**LOC100814594 (VWFA domain-containing protein), Glycine max**

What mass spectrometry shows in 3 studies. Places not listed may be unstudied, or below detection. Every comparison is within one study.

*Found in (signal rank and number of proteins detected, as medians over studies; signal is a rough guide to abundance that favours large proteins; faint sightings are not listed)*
  alternative protein food  no. 890 of 4300 (1 study)
  leaf  no. 800 of 1900 (1 study)
  root  no. 3400 of 5500 (1 study)